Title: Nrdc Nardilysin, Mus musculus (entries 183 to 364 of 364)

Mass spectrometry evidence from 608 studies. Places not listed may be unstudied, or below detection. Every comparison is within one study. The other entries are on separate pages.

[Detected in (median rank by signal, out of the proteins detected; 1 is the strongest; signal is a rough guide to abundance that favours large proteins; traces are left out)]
* calvarial osteoblasts	rank 1800 of 4800 (1 study)
* oocytes and preimplantation embryos	rank 1400 of 2600 (1 study)
* small intestine epithelium	rank 1700 of 4200 (2 studies, 1500 to 2000)
* Hoxb8-derived neutrophils	rank 1700 of 3900 (1 study)
* subcutaneous adipose tissue	rank 2100 of 6200 (2 studies, 1900 to 2300)
* CGR8 cells	rank 2100 of 6000 (1 study)
* reprogrammed hepatocytes	rank 1700 of 3800 (1 study)
* ileum	rank 2100 of 6100 (1 study)
* naive CD8+ T cells	rank 1900 of 4700 (2 studies, 1600 to 2200)
* fetal liver HSPCs	rank 1700 of 3800 (1 study)
* colon	rank 1700 of 3700 (10 studies, middle half 1500 to 2000)
* kidney	rank 2100 of 5800 (18 studies, middle half 1700 to 2500)
* pancreatic cancer organoids	rank 2000 of 5100 (1 study)
* abscess interface (Mus musculus with Staphylococcus aureus)	rank 1300 of 2200 (1 study)
* distal colon	rank 2200 of 6000 (1 study)
* lung tumor-derived cells	rank 1200 of 1800 (1 study)
* retina	rank 1900 of 4600 (8 studies, middle half 1600 to 2500)
* preCFU-E bone marrow progenitors	rank 1900 of 4400 (1 study)
* cortex	rank 2100 of 5400 (2 studies, 1400 to 2700)
* osteoclasts	rank 1700 of 3400 (1 study)
* brain	rank 2200 of 5800 (32 studies, middle half 1500 to 2700)
* muscle stem cells	rank 2200 of 5900 (2 studies, 1400 to 3000)
* proximal colon	rank 2200 of 5900 (1 study)
* cardiomyocytes	rank 2200 of 5800 (2 studies, 1600 to 2700)
* blood basophils	rank 1800 of 3700 (1 study)
* dorsal root ganglion	rank 2600 of 7900 (3 studies, 1800 to 2600)
* kidney cortex	rank 1200 of 1800 (1 study)
* peripheral nerve	rank 1600 of 2900 (1 study)
* induced regulatory T cells	rank 1800 of 3800 (1 study)
* skeletal muscle	rank 1800 of 3700 (10 studies, middle half 1300 to 1800)
* Hepa 1-6 cells	rank 2600 of 7800 (1 study)
* C2C12 myotubes	rank 1800 of 3700 (4 studies, 1400 to 2500)
* microglia	rank 2300 of 6000 (9 studies, middle half 1700 to 2900)
* Hoxb8 progenitor cells	rank 2000 of 4800 (1 study)
* glomerular endothelial cells	rank 1900 of 4000 (1 study)
* epididymal white adipose tissue	rank 2300 of 6100 (2 studies)
* corpus callosum	rank 2100 of 5100 (2 studies, 1500 to 2800)
* blood myeloid cells	rank 2300 of 6000 (1 study)
* cerebrospinal fluid	rank 1600 of 2800 (1 study)
* mesangial cells	rank 1800 of 3500 (1 study)
* adipose tissue	rank 2500 of 6500 (1 study)
* Paneth cells	rank 2100 of 4600 (1 study)
* striatum	rank 2300 of 5700 (5 studies, 1300 to 3100)
* hippocampus	rank 2200 of 4900 (29 studies, middle half 1900 to 2400)
* nucleus accumbens	rank 2300 of 5400 (1 study)
* right atrium	rank 2300 of 5500 (2 studies, 2100 to 2500)
* hepatoma cells	rank 2900 of 8600 (1 study)
* left atrium	rank 2200 of 5300 (2 studies, 2100 to 2400)
* mixed forebrain culture	rank 1800 of 3300 (1 study)
* tibialis anterior muscle	rank 1700 of 3000 (1 study)
* brainstem	rank 2200 of 5000 (2 studies, 1900 to 2600)
* GT1-7 cells	rank 1900 of 3700 (1 study)
* rectus femoris muscle	rank 1600 of 2700 (1 study)
* intestine	rank 2500 of 6000 (4 studies, 810 to 3400)
* preMegE bone marrow progenitors	rank 2100 of 4200 (1 study)
* primary hepatocytes	rank 2300 of 4900 (2 studies, 2000 to 2600)
* frontal cortex	rank 2400 of 5400 (2 studies, 2300 to 2500)
* cecum	rank 2200 of 4200 (1 study)
* γδT17 cells	rank 2600 of 6100 (1 study)
* sciatic nerve	rank 2700 of 6400 (5 studies, 970 to 3100)
* brown adipose tissue	rank 2400 of 5300 (6 studies, 1600 to 3500)
* hypothalamus	rank 2600 of 6200 (6 studies, 1900 to 3200)
* Paneth cells (Mus musculus with Salmonella enterica)	rank 2300 of 4600 (1 study)
* heart	rank 2400 of 4800 (15 studies, middle half 1600 to 2800)
* muscle-tendon junction	rank 2000 of 3400 (1 study)
* right ventricle	rank 2400 of 4900 (3 studies, 790 to 2800)
* soleus muscle	rank 2400 of 4800 (5 studies, 1100 to 3000)
* brain endothelial cells	rank 2400 of 4900 (4 studies, 1900 to 2800)
* pancreatic cancer cells	rank 3000 of 7100 (1 study)
* splenic red pulp macrophages	rank 2800 of 6400 (1 study)
* mIMCD-3 cells	rank 2500 of 5100 (2 studies, 2300 to 2700)
* hematopoietic progenitor cells	rank 2800 of 6600 (1 study)
* submandibular gland	rank 2200 of 3900 (1 study)
* tendon	rank 2100 of 3600 (1 study)
* intestinal epithelial cells	rank 3000 of 7300 (1 study)
* left ventricle	rank 2500 of 4900 (4 studies, 790 to 2800)
* 3T3-L1 adipocytes	rank 2000 of 3000 (1 study)
* small cell lung cancer cells	rank 2800 of 5700 (1 study)
* spinal cord	rank 2200 of 3500 (3 studies, 1800 to 3600)
* colon epithelium (Mus musculus with Citrobacter rodentium)	rank 2900 of 6300 (1 study)
* cerebellum	rank 2900 of 6000 (7 studies, 1600 to 3400)
* quadriceps muscle	rank 2500 of 4200 (2 studies, 1700 to 3400)
* sublingual gland	rank 2400 of 3900 (1 study)
* thoracic aorta	rank 3500 of 7900 (1 study)
* kidney medullary cells	rank 2600 of 4200 (1 study)
* Y1 cells	rank 2400 of 3400 (1 study)
* kidney tubules	rank 3200 of 6100 (2 studies, 3100 to 3300)
* nucleus pulposus	rank 2700 of 4300 (1 study)
* forebrain excitatory neurons	rank 2800 of 4700 (1 study)
* gastrocnemius muscle	rank 2700 of 4100 (3 studies, 2300 to 2900)
* liver-recruited macrophages	rank 3000 of 4600 (1 study)
* mammary xenograft tumor (Homo sapiens with Mus musculus)	rank 5300 of 8300 (1 study)

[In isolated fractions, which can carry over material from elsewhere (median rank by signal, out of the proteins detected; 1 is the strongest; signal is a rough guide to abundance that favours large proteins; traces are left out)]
* MH-S cells, extracellular vesicles	rank 240 of 4300 (1 study)
* MIN6 cells, extracellular vesicles	rank 150 of 1100 (1 study)
* MC3T3-E1 osteoblasts, extracellular vesicles	rank 130 of 650 (1 study)
* brain endothelial cells, extracellular vesicles	rank 400 of 4900 (1 study)
* gastrocnemius muscle, soluble fraction	rank 510 of 4300 (1 study)
* 9091 pancreatic cancer cells, culture medium	rank 410 of 2700 (1 study)
* embryonic fibroblasts, cytoplasm	rank 380 of 2000 (1 study)
* SCLC cells, extracellular vesicles	rank 430 of 2300 (1 study)
* primary myoblasts, cytoplasm	rank 610 of 3800 (1 study)
* bone marrow, cytoplasm	rank 880 of 7300 (1 study)
* cortical cultures, culture medium (Mus musculus with Human alphaherpesvirus 1)	rank 520 of 2600 (1 study)
* C2C12 cells, cytoplasm	rank 870 of 6900 (1 study)
* testis, 80S ribosomes	rank 400 of 1400 (1 study)
* cortical cultures, culture medium	rank 540 of 2500 (1 study)
* MC38 cells, culture medium	rank 470 of 1800 (1 study)
* astrocytes, culture medium	rank 670 of 3400 (1 study)
* bone marrow neutrophils, neutrophil extracellular traps	rank 790 of 4600 (1 study)
* mesothelial cells, cytosol	rank 770 of 4200 (1 study)
* dermal microvascular endothelial cells, extracellular vesicles	rank 690 of 3300 (1 study)
* liver, cytoplasm	rank 1000 of 6600 (1 study)
* bone marrow neutrophils, neutrophil extracellular traps (Mus musculus with SFTS virus)	rank 920 of 4200 (1 study)
* small intestinal epithelial cells, cytosol	rank 1100 of 4900 (1 study)
* cancer-associated fibroblasts, culture medium	rank 920 of 3400 (1 study)
* embryonic stem cells, cytosol	rank 920 of 3300 (1 study)
* cerebral cortex, synaptoneurosomes	rank 1500 of 8600 (1 study)
* embryonic stem cells, nucleus	rank 1000 of 4200 (1 study)
* stem cells, chromatin	rank 1100 of 4600 (1 study)
* pancreas, soluble fraction	rank 1100 of 4000 (1 study)
* gonadal white adipocytes, culture medium	rank 1500 of 6900 (1 study)
* liver, post-nuclear supernatant	rank 1100 of 3800 (1 study)
* cortical neuron neurites, neurites	rank 1300 of 4500 (1 study)
* embryonic stem cells, chromatin	rank 1900 of 7900 (1 study)
* cortical neuron soma, soma	rank 1700 of 5800 (1 study)
* cerebral cortex, cytosol	rank 2100 of 8200 (1 study)
* hippocampus, cytosol	rank 2100 of 7800 (1 study)
* brain microvessels, microvascular fragments	rank 2600 of 9100 (1 study)

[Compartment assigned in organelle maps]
* cytosol (UniProt gives mitochondrion and cell projection)	kidney, liver, E14TG2a cells

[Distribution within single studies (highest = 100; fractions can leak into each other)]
* podocytes 100, mesangial cells 37, glomerular endothelial cells 35
* thymus 100, spleen 77, kidney 2, lung 2
* BV-2 cells 100, cultured microglia 82, microglia 29
* paw skin 100, dorsal root ganglion 30, sciatic nerve 24, dorsal spinal cord 17
* fractions of neural stem cells: cytosol 100, whole 44, nucleus 6
* fractions of 4T1 cells: 2800 g pellet 100, large extracellular vesicles 91, motile vesicles 63, blebbisomes 57, down to small extracellular vesicles 45

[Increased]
* low-quality vs standard-quality feeder layer, medium at 16 h — conditioned medium of lethally irradiated mouse 3T3-J2 fibroblast feeder cells — 1.7-fold (n=3)
* anti-IgM (40 h) vs naive — B cells purified from lymph nodes of adult C57BL/6 mice — 1.6-fold (n=3)
* anti-IgM + anti-CD40 (40 h) vs naive — B cells purified from lymph nodes of adult C57BL/6 mice — 1.5-fold (n=3)
* CD3/CD28 stimulation for 48 h vs not stimulated, Foxk1 knockout — CD8+ T cells from wild-type mice — 1.6-fold (n=4)
* day 3 vs day 0 of reprogramming, wild-type — mouse embryonic fibroblasts and early iPSC colonies during reprogramming with Yamanaka factors — 1.6-fold (n=3)
* day 4 neutrophils vs day 0 progenitors, control cells — neutrophils differentiated from mouse Hoxb8 cells for 4 days vs mouse Hoxb8 cell-derived progenitors, before differentiation — 1.5-fold (n=3)
* high-fat diet-induced obesity vs chow-fed control — inguinal white adipose tissue of adult male C57BL/6J mice — 1.6-fold (n=5)
* hepatocyte Tsc1 knockout with RagA GTP vs wild type — livers of adult female mice after 24 h fasting — 1.5-fold (n=4)
* 24 h activation with anti-CD3/CD28 vs resting, young mice — naive CD4+ T cells purified from spleens of mice — 1.6-fold (n=3)
* postnatal day 5 vs day 2 — oocytes isolated from mouse ovaries — 2.9-fold (n=6)
* activated (CD11a-positive) vs control (CD11a-negative) CD4+ T cells, in wild-type mice — flow-sorted splenic CD4+ T cells from Plasmodium chabaudi-infected mice at day 6 of infection — 1.8-fold (n=3)
* activated (CD11a-positive) vs control (CD11a-negative) CD4+ T cells, in P2rx7 knockout mice — flow-sorted splenic CD4+ T cells from Plasmodium chabaudi-infected mice at day 6 of infection — 1.5-fold (n=3)

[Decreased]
* trametinib plus nintedanib (7 days) vs untreated — secreted proteins in concentrated culture supernatant of mouse 9091 pancreatic cancer cells — 1.6-fold (n=3)
* TLR9 ligand added vs none, in wild-type B cells stimulated with anti-IgM and anti-CD40 — splenic CD23+ B cells from mice, purified and stimulated in vitro — 1.3-fold (n=4)
* TLR9 ligand added vs none, in Rock1 knockout B cells stimulated with anti-IgM and anti-CD40 — splenic CD23+ B cells from mice, purified and stimulated in vitro — 1.4-fold (n=4)
* blastocyst vs full-grown oocyte — blastocysts from C57BL/6J female x PWK/PhJ male mice, cultured in vitro from 8-cell embryos vs full-grown oocytes of C57BL/6J female mice — 2.7-fold (n=2)
* aged vs postnatal day 25 — brain of mice — 3.4-fold (n=3)
* 4 weeks vs 1 week of age — brain of C57BL/6J mice — 2.2-fold (n=9)
* 3 months vs 1 month old, wild type — crude synaptic vesicle fraction from brains of mice — 1.8-fold (n=3)
* insulin (10 nM, 6 h) vs untreated — conditioned serum-free medium of differentiated C2C12 myotubes — 1.8-fold (n=5)
* Acly shRNA knockdown vs control — mouse C3H10T1/2 cells — 1.6-fold (n=3)
* wild-type C. rodentium-attached cells (6 dpi) vs uninfected — EpCAM+ colonic epithelial cells sorted from distal colon of C57BL/6 mice — 1.4-fold (n=3)
* CRM12 C. rodentium-attached cells (6 dpi) vs uninfected — EpCAM+ colonic epithelial cells sorted from distal colon of C57BL/6 mice — 1.3-fold (n=3)
* CYLD-deficient vs wild-type, day 3 of reprogramming — mouse embryonic fibroblasts and early iPSC colonies during reprogramming with Yamanaka factors — 1.8-fold (n=3)
* CYLD-deficient vs wild-type, day 4 of reprogramming — mouse embryonic fibroblasts and early iPSC colonies during reprogramming with Yamanaka factors — 2.9-fold (n=3)
* 450 mOsm/l medium vs 350 mOsm/l control, both at 37 °C — quiescent primary lung fibroblasts from mice, grown to confluence in culture — 1.3-fold (n=2)
* osmotic stress (sucrose 450 mosm/L, 24 h) vs control medium, both mock transfected — mouse embryonic fibroblast (MEF) cells — 1.8-fold (n=5)
* 4F mini-oocytes (day 21) vs in vivo fully grown oocytes — oocyte-like cells (mini-oocytes) induced in culture from mouse embryonic stem cells vs fully grown oocytes collected from ovaries of mice — 1.8-fold (n=3)
* 8F mini-oocytes (day 21) vs in vivo fully grown oocytes — oocyte-like cells (mini-oocytes) induced in culture from mouse embryonic stem cells vs fully grown oocytes collected from ovaries of mice — 2.1-fold (n=3)
* valinomycin vs vehicle — mouse NIH-3T3 fibroblasts — 2.1-fold (n=3)
* 14-week-old vs 4-week-old females — sciatic nerve of C57BL/6J mice — 1.6-fold (n=3)
* human aromatase overexpression (AROM+) vs wild type — testis of 11-month-old male mice — 1.9-fold (n=3)
* Mov10l1 conditional knockout vs littermate control — testes of adult mice — 4.2-fold (n=5)
* NHWD870 (4 mg/kg, 3 weeks) vs untreated — testis of six-week-old male C57 mice — 1.5-fold (n=3)

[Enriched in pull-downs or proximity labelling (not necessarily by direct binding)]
* TurboID-expressing cells vs untransduced cells, both with biotin and PBS — streptavidin pull-downs of biotinylated proteins from BV-2 mouse microglia expressing TurboID alone vs streptavidin pull-downs of biotinylated proteins from untransduced BV-2 mouse microglia — quantified only in TurboID PBS (n=3)
* R4 peptide pull-down vs N4 control peptide pull-down — pull-downs with biotinylated peptides from sciatic nerve axoplasm of mice — quantified only in R4 peptide (n=3)

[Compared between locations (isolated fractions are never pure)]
* MoVes vs large EVs — extracellular vesicles from mouse 4T1 breast cancer cells — 1.7-fold lower (n=3)
* brain capillary fraction vs whole brain lysate — Mus musculus — 3.5-fold lower (n=4)
* cerebellum vs frontal cortex — Mus musculus — 1.6-fold lower (n=8)
* dorsal spinal cord vs dorsal root ganglia — Mus musculus — 1.7-fold lower (n=6)
* nuclear extract vs cytosolic fraction — fractions of E14 mouse embryonic stem cells — 7.7-fold lower (n=2)
* liver vs brain — Mus musculus — 1.5-fold higher (n=2)
* lung vs liver, ZT7 — Mus musculus nuclear extract — 2.5-fold higher (n=3)
* nucleus vs whole cell input — mouse neural stem cells — 7-fold lower (n=4)
* nucleus vs cytosol — mouse neural stem cells — 16-fold lower (n=4)
* podocytes vs endothelial cells — Mus musculus — 2.2-fold higher (n=5)
* right atrium vs right ventricle — heart tissue of mice — 1.6-fold higher (n=3)